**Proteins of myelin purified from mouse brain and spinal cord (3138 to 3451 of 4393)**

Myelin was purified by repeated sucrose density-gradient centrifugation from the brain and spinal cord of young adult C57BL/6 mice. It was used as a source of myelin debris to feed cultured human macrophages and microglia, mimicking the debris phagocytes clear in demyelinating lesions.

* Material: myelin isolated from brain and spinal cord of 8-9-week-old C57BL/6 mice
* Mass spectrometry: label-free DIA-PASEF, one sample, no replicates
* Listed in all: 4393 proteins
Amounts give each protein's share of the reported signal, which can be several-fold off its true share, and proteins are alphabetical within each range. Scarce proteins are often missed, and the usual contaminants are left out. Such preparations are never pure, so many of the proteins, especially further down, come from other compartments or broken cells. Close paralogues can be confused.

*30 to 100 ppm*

| symbol | protein | known location |
| --- | --- | --- |
| Abcd3 | ATP-binding cassette sub-family D member 3 | peroxisome |
| Anks1b | Ankyrin repeat and sterile alpha motif domain-containing protein 1B | cytoplasm and nucleus |
| Ap3m1 | AP-3 complex subunit mu-1 | Golgi and cytoplasmic vesicle membrane |
| Arap1 | Arf-GAP with Rho-GAP domain, ANK repeat and PH domain-containing protein 1 | cytoplasm and Golgi |
| Arhgap44 | Rho GTPase-activating protein 44 | cell projection and dendritic spine |
| Arl15 | ADP-ribosylation factor-like protein 15 |  |
| Arpp19 | cAMP-regulated phosphoprotein 19 | cytoplasm |
| Atp11a | Phospholipid-transporting ATPase IH | cell membrane and early endosome |
| Atxn2l | Ataxin-2-like protein | membrane and cytoplasm |
| Bcr | Breakpoint cluster region protein | postsynaptic density and cell projection |
| Blvrb | Flavin reductase (NADPH) | cytoplasm |
| Cbl | E3 ubiquitin-protein ligase CBL | cytoplasm and cell membrane |
| Cc2d1a | Coiled-coil and C2 domain-containing protein 1A | cytoplasm and nucleus |
| Cd44 | CD44 antigen | cell membrane and cell projection |
| Clcn3 | H(+)/Cl(-) exchange transporter 3 | cytoplasmic vesicle and secretory vesicle membrane |
| Cstf2 | Cleavage stimulation factor subunit 2 | nucleus |
| Ddrgk1 | DDRGK domain-containing protein 1 | endoplasmic reticulum |
| Diras2 | GTP-binding protein Di-Ras2 | cell membrane |
| Dis3l2 | DIS3-like exonuclease 2 | cytoplasm and p-body |
| Dmd | Dystrophin | cell membrane and sarcolemma |
| Dmxl1 | DmX-like protein 1 |  |
| Dnajc7 | DnaJ homolog subfamily C member 7 | cytoplasm and nucleus |
| Dock3 | Dedicator of cytokinesis protein 3 | cytoplasm |
| Fabp7 | Fatty acid-binding protein, brain | cytoplasm |
| Gabra6 | Gamma-aminobutyric acid receptor subunit alpha-6 | postsynaptic cell membrane and cell membrane |
| Gabrg2 | Gamma-aminobutyric acid receptor subunit gamma-2 | postsynaptic cell membrane and cell membrane |
| Gfra1 | GDNF family receptor alpha-1 | cell membrane and Golgi |
| Glipr2 | Golgi-associated plant pathogenesis-related protein 1 | Golgi |
| Golga3 | Golgin subfamily A member 3 | cytoplasm and Golgi |
| Gpcpd1 | Glycerophosphocholine phosphodiesterase GPCPD1 | cytoplasm and cytosol |
| Hcn4 | Potassium/sodium hyperpolarization-activated cyclic nucleotide-gated channel 4 | cell membrane |
| Hebp2 | Heme-binding protein 2 | cytoplasm and mitochondrion |
| Itih2 | Inter-alpha-trypsin inhibitor heavy chain H2 | secreted |
| Itih5 | Inter-alpha-trypsin inhibitor heavy chain H5 | secreted |
| Itpa | Inosine triphosphate pyrophosphatase | cytoplasm |
| Kctd8 | BTB/POZ domain-containing protein KCTD8 | presynaptic cell membrane and postsynaptic cell membrane |
| Lsm12 | Protein LSM12 | cytoplasm |
| Madd | MAP kinase-activating death domain protein | cell membrane and cytoplasm |
| Mars1 | Methionine--tRNA ligase, cytoplasmic | cytoplasm and cytosol |
| Mgrn1 | E3 ubiquitin-protein ligase MGRN1 | early endosome and cytoplasm |
| Mpdz | Multiple PDZ domain protein | cell membrane and apical cell membrane |
| Mrpl46 | Large ribosomal subunit protein mL46 | mitochondrion |
| Msmo1 | Methylsterol monooxygenase 1 | endoplasmic reticulum |
| Mtrf1l | Peptide chain release factor 1-like, mitochondrial | mitochondrion |
| Ngef | Ephexin-1 | cytoplasm and membrane |
| Nme3 | Nucleoside diphosphate kinase 3 | mitochondrion and cytoplasm |
| Nudcd3 | NudC domain-containing protein 3 |  |
| Nudt21 | Cleavage and polyadenylation specificity factor subunit 5 | nucleus and cytoplasm |
| Nudt5 | ADP-sugar pyrophosphatase | nucleus |
| P33monox | Putative monooxygenase p33MONOX | cytoplasm |
| Pcif1 | mRNA (2'-O-methyladenosine-N(6)-)-methyltransferase | nucleus |
| Pdzd8 | PDZ domain-containing protein 8 | endoplasmic reticulum |
| Pgap1 | GPI inositol-deacylase | endoplasmic reticulum |
| Pikfyve | 1-phosphatidylinositol 3-phosphate 5-kinase | endosome membrane and early endosome membrane |
| Pir | Pirin | nucleus and cytoplasm |
| Plekha6 | Pleckstrin homology domain-containing family A member 6 |  |
| Pmm2 | Phosphomannomutase 2 | cytoplasm |
| Prkra | Interferon-inducible double-stranded RNA-dependent protein kinase activator A | cytoplasm and perinuclear region |
| Psmd8 | 26S proteasome non-ATPase regulatory subunit 8 |  |
| Psme2 | Proteasome activator complex subunit 2 |  |
| Raph1 | Ras association (RalGDS/AF-6) and pleckstrin homology domains 1 |  |
| Rasgrf2 | Ras-specific guanine nucleotide-releasing factor 2 | cytoplasm and cell membrane |
| Retreg1 | Reticulophagy regulator 1 | Golgi and endoplasmic reticulum |
| Rimkla | N-acetylaspartylglutamate synthase A | cytoplasm |
| Scg2 | Secretogranin-2 | secreted |
| Scp2 | Sterol carrier protein 2 | cytoplasm and peroxisome |
| Sh2b1 | SH2B adapter protein 1 | cytoplasm and membrane |
| Skic8 | Superkiller complex protein 8 | nucleus and cytoplasm |
| Slc4a2 | Anion exchange protein 2 | apical cell membrane and basolateral cell membrane |
| Smcr8 | Guanine nucleotide exchange protein SMCR8 | cytoplasm and nucleus |
| Snrpd2 | Small nuclear ribonucleoprotein Sm D2 | cytoplasm and cytosol |
| Specc1l | Cytospin-A | cytoplasm and cytoskeleton |
| Sphk2 | Sphingosine kinase 2 | lysosome and cytoplasm |
| Srp68 | Signal recognition particle subunit SRP68 | cytoplasm and nucleus |
| Srsf1 | Serine/arginine-rich splicing factor 1 | cytoplasm and nucleus |
| Ssb | Lupus La protein homolog | nucleus |
| Stk38l | Serine/threonine-protein kinase 38-like | cytoplasm and cytoskeleton |
| Stt3b | Dolichyl-diphosphooligosaccharide--protein glycosyltransferase subunit STT3B | endoplasmic reticulum |
| Sult4a1 | Sulfotransferase 4A1 | cytoplasm |
| Synpo | Synaptopodin | cytoplasm and cytoskeleton |
| Tbc1d5 | TBC1 domain family member 5 | endosome membrane and cytoplasmic vesicle |
| Tgfb1i1 | Transforming growth factor beta-1-induced transcript 1 protein | cell junction and focal adhesion |
| Timm8b | Mitochondrial import inner membrane translocase subunit Tim8 B | mitochondrion |
| Timmdc1 | Complex I assembly factor TIMMDC1, mitochondrial | mitochondrion |
| Tmco1 | Calcium load-activated calcium channel | endoplasmic reticulum and Golgi |
| Tmod1 | Tropomodulin-1 | cytoplasm and cytoskeleton |
| Tomm40l | Mitochondrial import receptor subunit TOM40B | mitochondrion |
| Tspan5 | Tetraspanin-5 | cell membrane |
| Uba5 | Ubiquitin-like modifier-activating enzyme 5 | cytoplasm and nucleus |
| Ube3a | Ubiquitin-protein ligase E3A | cytoplasm and nucleus |
| Ubr3 | E3 ubiquitin-protein ligase UBR3 | membrane |
| Upf1 | Regulator of nonsense transcripts 1 | cytoplasm and p-body |
| Usp7 | Ubiquitin carboxyl-terminal hydrolase 7 | nucleus and cytoplasm |
| Vcan | Versican core protein | secreted and extracellular space |
| Vps13a | Intermembrane lipid transfer protein VPS13A | mitochondrion and endoplasmic reticulum |
| Vti1a | Vesicle transport through interaction with t-SNAREs homolog 1A | Golgi |

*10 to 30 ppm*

| gene | protein name | known location |
| --- | --- | --- |
| Abcf3 | ATP-binding cassette sub-family F member 3 |  |
| Abhd11 | sn-1-specific diacylglycerol lipase ABHD11 | mitochondrion |
| Abl2 | Tyrosine-protein kinase ABL2 | cytoplasm and cytoskeleton |
| Acbd3 | Golgi resident protein GCP60 | Golgi and mitochondrion |
| Actl6a | Actin-like protein 6A | nucleus |
| Adcy1 | Adenylate cyclase type 1 | membrane and cell membrane |
| Adrm1 | Proteasomal ubiquitin receptor ADRM1 | cytoplasm and nucleus |
| Agap2 | Arf-GAP with GTPase, ANK repeat and PH domain-containing protein 2 | cytoplasm and nucleus |
| Agfg2 | Arf-GAP domain and FG repeat-containing protein 2 |  |
| Akt1s1 | Proline-rich AKT1 substrate 1 | cytoplasm and cytosol |
| Aldh1l2 | Mitochondrial 10-formyltetrahydrofolate dehydrogenase | mitochondrion |
| Alg5 | Dolichyl-phosphate beta-glucosyltransferase | endoplasmic reticulum |
| Ankrd34b | Ankyrin repeat domain-containing protein 34B | cytoplasm and nucleus |
| Apba1 | Amyloid-beta A4 precursor protein-binding family A member 1 | cytoplasm and perinuclear region |
| Apbb2 | Amyloid beta precursor protein binding family B member 2 | endoplasmic reticulum and Golgi |
| Arfgap3 | ADP-ribosylation factor GTPase-activating protein 3 | cytoplasm and Golgi |
| Arfip1 | Arfaptin-1 | Golgi |
| Arfip2 | Arfaptin-2 | Golgi |
| Arhgef1 | Rho guanine nucleotide exchange factor 1 | cytoplasm and membrane |
| Arhgef9 | Rho guanine nucleotide exchange factor 9 | cytoplasm and postsynaptic density |
| Armc6 | Armadillo repeat-containing protein 6 |  |
| Arpc3 | Actin-related protein 2/3 complex subunit 3 | cytoplasm and cytoskeleton |
| Asic1 | Acid-sensing ion channel 1 | cell membrane and postsynaptic cell membrane |
| Asph | Aspartyl/asparaginyl beta-hydroxylase | endoplasmic reticulum and sarcoplasmic reticulum membrane |
| Atat1 | Alpha-tubulin N-acetyltransferase 1 | cytoplasm and membrane |
| Atp6ap1 | V-type proton ATPase subunit S1 | endoplasmic reticulum and cytoplasmic vesicle |
| Atxn2 | Ataxin-2 | cytoplasm |
| Avil | Advillin | cytoplasm and cytoskeleton |
| Bola1 | BolA-like protein 1 | mitochondrion |
| C2cd5 | C2 domain-containing protein 5 | cytoplasmic vesicle membrane and cytoplasm |
| Cadps2 | Calcium-dependent secretion activator 2 | cytoplasmic vesicle membrane and synapse |
| Calcoco1 | Calcium-binding and coiled-coil domain-containing protein 1 | cytoplasm and nucleus |
| Camk1 | Calcium/calmodulin-dependent protein kinase type 1 | cytoplasm and nucleus |
| Camsap1 | Calmodulin-regulated spectrin-associated protein 1 | cytoplasm and cytoskeleton |
| Capg | Macrophage-capping protein | nucleus and cytoplasm |
| Carmil1 | F-actin-uncapping protein LRRC16A | cytoplasm and cytoskeleton |
| Carmil3 | Capping protein, Arp2/3 and myosin-I linker protein 3 | cytoplasm and cell membrane |
| Cast | Calpastatin |  |
| Cdc37l1 | Hsp90 co-chaperone Cdc37-like 1 | cytoplasm |
| Cdk14 | Cyclin-dependent kinase 14 | cell membrane and cytoplasm |
| Cetn2 | Centrin-2 | cytoplasm and cytoskeleton |
| Chkb | Choline/ethanolamine kinase |  |
| Clic1 | Chloride intracellular channel protein 1 | nucleus and cytoplasm |
| Cln8 | Protein CLN8 | endoplasmic reticulum |
| Clpx | ATP-dependent clpX-like chaperone, mitochondrial | mitochondrion |
| Cluh | Clustered mitochondria protein homolog | cytoplasm and cytoplasmic granule |
| Clvs1 | Clavesin-1 | Golgi and early endosome membrane |
| Cnnm2 | Metal transporter CNNM2 | cell membrane |
| Coq10a | Coenzyme Q-binding protein COQ10 homolog B, mitochondrial |  |
| Cpe | Carboxypeptidase E | cytoplasmic vesicle and secretory vesicle |
| Csad | Cysteine sulfinic acid decarboxylase |  |
| Csnk1a1 | Casein kinase I isoform alpha | cytoplasm and cytoskeleton |
| Ctps2 | CTP synthase 2 |  |
| Cul2 | Cullin-2 | nucleus |
| Cul4a | Cullin-4A |  |
| Cyp2d22 | Cytochrome P450 |  |
| Cyp46a1 | Cholesterol 24-hydroxylase | endoplasmic reticulum and microsome membrane |
| Dab2 | Disabled homolog 2 | cytoplasmic vesicle and clathrin-coated vesicle membrane |
| Dap3 | Small ribosomal subunit protein mS29 | mitochondrion |
| Dapk2 | Death-associated protein kinase 2 | cytoplasm and cytoplasmic vesicle |
| Dcaf8 | DDB1- and CUL4-associated factor 8 | nucleus and cytoplasm |
| Ddr1 | Epithelial discoidin domain-containing receptor 1 | cell membrane |
| Dek | Protein DEK | nucleus |
| Dennd4b | DENN domain-containing protein 4B | Golgi |
| Dmwd | Dystrophia myotonica WD repeat-containing protein | cytoplasm and nucleus |
| Dock4 | Dedicator of cytokinesis protein 4 | cell membrane and cytoplasm |
| Dpp7 | Dipeptidyl peptidase 2 | lysosome and cytoplasmic vesicle |
| Dut | Deoxyuridine 5'-triphosphate nucleotidohydrolase | nucleus |
| Ehbp1 | EH domain-binding protein 1 | cytoplasm and membrane |
| Eif2a | Eukaryotic translation initiation factor 2A |  |
| Eif3e | Eukaryotic translation initiation factor 3 subunit E | cytoplasm and nucleus |
| Eipr1 | EARP and GARP complex-interacting protein 1 | Golgi |
| Elmo2 | Engulfment and cell motility protein 2 | cytoplasm and cytosol |
| Emilin1 | EMILIN-1 | secreted and extracellular space |
| Ensa | Alpha-endosulfine | cytoplasm |
| Erc2 | ERC protein 2 | cytoplasm and synapse |
| F3 | Tissue factor | membrane |
| Fam91a1 | Protein FAM91A1 | Golgi and cytoplasmic vesicle |
| Fdxr | NADPH:adrenodoxin oxidoreductase, mitochondrial | mitochondrion |
| Fen1 | Flap endonuclease 1 | nucleus and nucleolus |
| Ferry3 | FERRY endosomal RAB5 effector complex subunit 3 | cytoplasm and early endosome |
| Focad | Focadhesin | cell junction and focal adhesion |
| Gab2 | GRB2-associated-binding protein 2 | cytoplasm and cell membrane |
| Gcat | 2-amino-3-ketobutyrate coenzyme A ligase, mitochondrial | mitochondrion and nucleus |
| Ghitm | Growth hormone-inducible transmembrane protein | mitochondrion |
| Glra1 | Glycine receptor subunit alpha-1 | postsynaptic cell membrane and synapse |
| Gnal | Guanine nucleotide-binding protein G(olf) subunit alpha | cell membrane |
| Gnpda1 | Glucosamine-6-phosphate deaminase 1 | cytoplasm |
| Gpaa1 | GPI-anchor transamidase component GPAA1 | endoplasmic reticulum |
| Grk6 | G protein-coupled receptor kinase 6 | membrane |
| Gstt1 | Glutathione S-transferase theta-1 | cytoplasm and nucleus |
| Gtpbp1 | GTP-binding protein 1 | cytoplasm |
| Habp4 | Intracellular hyaluronan-binding protein 4 | nucleus and cytoplasm |
| Hadh | Hydroxyacyl-coenzyme A dehydrogenase, mitochondrial | mitochondrion and nucleus |
| Hapln2 | Hyaluronan and proteoglycan link protein 2 | secreted and extracellular space |
| Hectd3 | E3 ubiquitin-protein ligase HECTD3 | cytoplasm and perinuclear region |
| Herc2 | E3 ubiquitin-protein ligase HERC2 | cytoplasm and cytoskeleton |
| Irgq | Immunity-related GTPase family Q protein | lysosome and cytoplasmic vesicle |
| Kcnip4 | Kv channel-interacting protein 4 | cell membrane and cytoplasm |
| Kif3a | Kinesin-like protein KIF3A | cytoplasm and cytoskeleton |
| Kifap3 | Kinesin-associated protein 3 |  |
| Klhl4 | Kelch-like 4 |  |
| Kpna6 | Importin subunit alpha-7 | cytoplasm |
| Kyat1 | Kynurenine--oxoglutarate transaminase 1 | cytoplasm and cytosol |
| Larp1 | La-related protein 1 | cytoplasm and cytoplasmic granule |
| Larp6 | La-related protein 6 | cytoplasm and nucleus |
| Lars2 | Probable leucine--tRNA ligase, mitochondrial | mitochondrion |
| Lbr | Delta(14)-sterol reductase LBR | nucleus and cytoplasm |
| Lims1 | LIM and senescent cell antigen-like-containing domain protein 1 | cell junction and focal adhesion |
| Lrrn1 | Leucine-rich repeat neuronal protein 1 | membrane |
| Man2b1 | Lysosomal alpha-mannosidase | lysosome |
| Map3k4 | Mitogen-activated protein kinase kinase kinase 4 | cytoplasm and perinuclear region |
| Map4k4 | Mitogen-activated protein kinase kinase kinase kinase 4 | cytoplasm |
| Mcat | Malonyl-CoA-acyl carrier protein transacylase, mitochondrial | mitochondrion |
| Miga1 | Mitoguardin 1 | mitochondrion |
| Mipep | Mitochondrial intermediate peptidase | mitochondrion |
| Mrpl12 | Large ribosomal subunit protein bL12m | mitochondrion |
| Mrpl49 | Large ribosomal subunit protein mL49 | mitochondrion |
| Msi2 | RNA-binding protein Musashi homolog 2 | cytoplasm |
| Msrb2 | Methionine-R-sulfoxide reductase B2, mitochondrial | mitochondrion |
| Mtif2 | Translation initiation factor IF-2, mitochondrial | mitochondrion |
| Mtmr9 | Myotubularin-related protein 9 | cytoplasm and cell projection |
| Mvb12a | Multivesicular body subunit 12A | cytoplasm and cytoskeleton |
| Naa50 | N-alpha-acetyltransferase 50 | cytoplasm and nucleus |
| Ncln | BOS complex subunit NCLN | endoplasmic reticulum |
| Nedd4l | E3 ubiquitin-protein ligase NEDD4-like | cytoplasm and Golgi |
| Nlrx1 | NLR family member X1 | mitochondrion |
| Ntrk2 | BDNF/NT-3 growth factors receptor | cell membrane and endosome membrane |
| Nudcd2 | NudC domain-containing protein 2 | chromosome and centromere |
| Ociad2 | OCIA domain-containing protein 2 | endosome and mitochondrion |
| Odr4 | Protein odr-4 homolog | membrane |
| Osbpl8 | Oxysterol-binding protein-related protein 8 | endoplasmic reticulum and nucleus |
| Paip1 | Polyadenylate-binding protein-interacting protein 1 | cytoplasm |
| Pak3 | Serine/threonine-protein kinase PAK 3 | cytoplasm |
| Pcbd2 | Pterin-4-alpha-carbinolamine dehydratase 2 |  |
| Pcbp4 | Poly(rC)-binding protein 4 | cytoplasm |
| Pdcl | Phosducin-like protein | cell projection and cilium |
| Pde4d | 3',5'-cyclic-AMP phosphodiesterase 4D | cytoplasm and membrane |
| Pdpk1 | 3-phosphoinositide-dependent protein kinase 1 | cytoplasm and nucleus |
| Pex11b | Peroxisomal membrane protein 11B | peroxisome |
| Pex5 | Peroxisomal targeting signal 1 receptor | cytoplasm and cytosol |
| Phospho1 | Phosphoethanolamine/phosphocholine phosphatase | extracellular vesicle |
| Phpt1 | 14 kDa phosphohistidine phosphatase | cytoplasm |
| Pick1 | PRKCA-binding protein | cytoplasm and perinuclear region |
| Pik3cb | Phosphatidylinositol 4,5-bisphosphate 3-kinase catalytic subunit beta isoform | cytoplasm and nucleus |
| Pip5k1c | Phosphatidylinositol 4-phosphate 5-kinase type-1 gamma | cell membrane and endomembrane system |
| Pitpnm1 | Membrane-associated phosphatidylinositol transfer protein 1 | cytoplasm and Golgi |
| Pmpca | Mitochondrial-processing peptidase subunit alpha | mitochondrion |
| Pnpla6 | Patatin-like phospholipase domain-containing protein 6 | endoplasmic reticulum |
| Poglut1 | Protein O-glucosyltransferase 1 | endoplasmic reticulum |
| Pon3 | Serum paraoxonase/lactonase 3 | secreted and extracellular space |
| Porcn | Protein-serine O-palmitoleoyltransferase porcupine | endoplasmic reticulum |
| Ppox | Protoporphyrinogen oxidase | mitochondrion |
| Prelp | Prolargin | secreted and extracellular space |
| Prmt8 | Protein arginine N-methyltransferase 8 | cell membrane |
| Prrc2c | Protein PRRC2C | cytoplasm and stress granule |
| Pspc1 | Paraspeckle component 1 | nucleus and nucleolus |
| Ptbp1 | Polypyrimidine tract-binding protein 1 | nucleus |
| Ptk2 | Focal adhesion kinase 1 | cell junction and focal adhesion |
| Ptma | Prothymosin alpha | nucleus |
| Q6PIU9 | Uncharacterized protein FLJ45252 homolog |  |
| Q91V76 | Ester hydrolase C11orf54 homolog | nucleus and cytoplasm |
| Q91WE4 | UPF0729 protein C18orf32 homolog | endoplasmic reticulum and lipid droplet |
| Rabggta | Geranylgeranyl transferase type-2 subunit alpha |  |
| Rapgef2 | Rap guanine nucleotide exchange factor 2 | cytoplasm and perinuclear region |
| Rbbp4 | Histone-binding protein RBBP4 | nucleus and chromosome |
| Rnd2 | Rho-related GTP-binding protein RhoN | cytoplasmic vesicle and secretory vesicle |
| Rnf130 | E3 ubiquitin-protein ligase RNF130 | membrane and cytoplasm |
| Rps21 | Small ribosomal subunit protein eS21 | cytoplasm and cytosol |
| Rufy1 | RUN and FYVE domain-containing protein 1 | early endosome membrane |
| Sbf2 | Myotubularin-related protein 13 | cytoplasm and perinuclear region |
| Scamp2 | Secretory carrier-associated membrane protein 2 | Golgi and recycling endosome membrane |
| Selenos | Selenoprotein S | endoplasmic reticulum and cytoplasm |
| Sema4d | Semaphorin-4D | cell membrane |
| Sgip1 | SH3-containing GRB2-like protein 3-interacting protein 1 | membrane and clathrin-coated pit |
| Sgpl1 | Sphingosine-1-phosphate lyase 1 | endoplasmic reticulum |
| Shd | SH2 domain-containing adapter protein D |  |
| Skt | Sickle tail protein | cytoplasm and cytoskeleton |
| Slc20a1 | Sodium-dependent phosphate transporter 1 | cell membrane |
| Slc23a2 | Solute carrier family 23 member 2 | cell membrane |
| Slc7a14 | Solute carrier family 7 member 14 | lysosome |
| Slc7a8 | Large neutral amino acids transporter small subunit 2 | cell membrane and basolateral cell membrane |
| Slc9a6 | Sodium/hydrogen exchanger 6 | endosome membrane and recycling endosome membrane |
| Smarca5 | SWI/SNF-related matrix-associated actin-dependent regulator of chromatin subfamily A member 5 | nucleus and chromosome |
| Spast | Spastin | membrane and endoplasmic reticulum |
| Spcs3 | Signal peptidase complex subunit 3 | endoplasmic reticulum |
| Sqstm1 | Sequestosome-1 | cytoplasmic vesicle and autophagosome |
| Ssrp1 | FACT complex subunit SSRP1 | nucleus and chromosome |
| Stambp | STAM-binding protein | nucleus and membrane |
| Synm | Synemin | cytoplasm and cytoskeleton |
| Taok3 | Serine/threonine-protein kinase TAO3 | cytoplasm and cell membrane |
| Tbc1d9b | TBC1 domain family member 9B | membrane |
| Tex264 | Testis-expressed protein 264 homolog | endoplasmic reticulum and cytoplasmic vesicle |
| Tigar | Fructose-2,6-bisphosphatase TIGAR | cytoplasm and nucleus |
| Tmem278 | Transmembrane protein 278 | membrane |
| Tnip1 | TNFAIP3-interacting protein 1 | cytoplasm and nucleus |
| Tnpo3 | Transportin-3 | nucleus and cytoplasm |
| Top2b | DNA topoisomerase 2-beta | nucleus and nucleolus |
| Tor1a | Torsin-1A | endoplasmic reticulum and nucleus |
| Tpd52l1 | Tumor protein D53 |  |
| Trappc10 | Trafficking protein particle complex subunit 10 | Golgi |
| Trim9 | E3 ubiquitin-protein ligase TRIM9 | cytoplasm and cell projection |
| Trip12 | E3 ubiquitin-protein ligase TRIP12 | nucleus and nucleoplasm |
| Ttbk1 | Tau-tubulin kinase 1 | cytoplasm |
| Ttc19 | Tetratricopeptide repeat protein 19, mitochondrial | mitochondrion |
| Ttyh3 | Protein tweety homolog 3 | cell membrane |
| Tulp3 | Tubby-related protein 3 | nucleus and cell membrane |
| Ubac2 | Ubiquitin-associated domain-containing protein 2 | endoplasmic reticulum |
| Uprt | Uracil phosphoribosyltransferase homolog | cytoplasm and nucleus |
| Usp32 | Ubiquitin carboxyl-terminal hydrolase 32 | Golgi |
| Vamp5 | Vesicle-associated membrane protein 5 | cell membrane and endomembrane system |
| Vars2 | Valine--tRNA ligase, mitochondrial | mitochondrion |
| Vasp | Vasodilator-stimulated phosphoprotein | cytoplasm and cytoskeleton |
| Vcam1 | Vascular cell adhesion protein 1 | cell membrane and secreted |
| Vps28 | Vacuolar protein sorting-associated protein 28 homolog | cell membrane and late endosome membrane |
| Vps37b | Vacuolar protein sorting-associated protein 37B | late endosome membrane |
| Zdhhc5 | Palmitoyltransferase ZDHHC5 | cell membrane |
| Zw10 | Centromere/kinetochore protein zw10 homolog | cytoplasm and endoplasmic reticulum |